**Pseudomonas phage phiKZ Q8SCM3 (PHIKZ289)**

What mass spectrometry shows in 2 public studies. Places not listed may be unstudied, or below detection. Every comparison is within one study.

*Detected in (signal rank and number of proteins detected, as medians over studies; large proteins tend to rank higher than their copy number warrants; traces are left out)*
- cultured cells (Pseudomonas aeruginosa with Pseudomonas phage phiKZ) | rank 830 of 3000 (2 studies, 470 to 1200)

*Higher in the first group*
- phiKZ infection (5 min) vs uninfected, without Juk, in Pseudomonas aeruginosa cells grown in culture: 11-fold (n=3)

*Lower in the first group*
- Juk-expressing vs Juk-lacking cells, both infected with phiKZ for 5 min, in Pseudomonas aeruginosa cells grown in culture: 6.3-fold (n=3)